# Sptbn4 – Spectrin, beta, non-erythrocytic 4, Rattus norvegicus

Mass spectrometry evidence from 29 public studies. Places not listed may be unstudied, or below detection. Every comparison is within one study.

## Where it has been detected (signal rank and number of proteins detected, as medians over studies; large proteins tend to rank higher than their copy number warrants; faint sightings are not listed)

• INS-1E cells — #450 of 10000 (1 study)
• spinal dorsal horn — #280 of 1700 (1 study)
• lung — #900 of 5100 (1 study)
• medial prefrontal cortex — #890 of 4500 (1 study)
• nucleus accumbens — #1100 of 5900 (2 studies, 940 to 1200)
• hippocampus — #970 of 4400 (9 studies, middle half 710 to 1000)
• medial amygdala — #1200 of 4500 (1 study)
• frontal cortex — #1400 of 5800 (2 studies, 670 to 2100)
• visual cortex — #860 of 1900 (1 study)
• neocortex — #1200 of 3300 (1 study)
• cerebellum molecular layer — #1500 of 5100 (1 study)
• cerebellar white matter — #1600 of 4900 (1 study)
• spinal cord — #1900 of 6700 (2 studies, 1300 to 2400)
• brain — #1500 of 3900 (3 studies, 980 to 1500)
• cerebral cortex — #2000 of 3900 (1 study)
• skeletal muscle — #2100 of 3400 (1 study)
• cortical neurons — #2600 of 4700 (1 study)
• trigeminal ganglion — #2600 of 4800 (1 study)
• testis — #3400 of 5600 (1 study)
• neurointermediate lobe of pituitary — #5100 of 7800 (1 study)

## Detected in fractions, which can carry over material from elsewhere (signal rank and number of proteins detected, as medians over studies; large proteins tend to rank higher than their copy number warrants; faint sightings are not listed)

• INS-1E cells, nucleus — #87 of 9300 (1 study)
• frontal cortex, synaptosomes — #440 of 6700 (1 study)
• INS-1E cells, cytoplasm — #640 of 6800 (1 study)
• INS-1E cells, membranes — #1000 of 9300 (1 study)
• hippocampus, synaptoneurosomes — #690 of 3800 (1 study)

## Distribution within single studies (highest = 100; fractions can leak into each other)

• lung 100, kidney 73, skeletal muscle 31, testis 15
• fractions of INS-1E cells: nucleus 100, whole 13, cytoplasm 12, membranes 5

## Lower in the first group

• hippocampus of 8.5-month-old male rats | NHE6 knockout vs wild type | 1.3x (n=7)
• rat INS-1E insulinoma cells | thapsigargin 200 nM (16 h) vs untreated | 1.6x (n=2)
• rat INS-1E insulinoma cells | thapsigargin 200 nM (24 h) vs untreated | 1.8x (n=2)

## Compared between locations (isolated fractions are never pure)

• Rattus norvegicus INS-1E cells | membrane fraction vs total lysate | 3.3x lower (n=3)
• Rattus norvegicus INS-1E cells | nucleus vs total lysate | 7.3x higher (n=3)
• Rattus norvegicus | leg muscle vs kidney | 2.2x lower (n=4)
• Rattus norvegicus | testis vs kidney | 4.6x lower (n=4)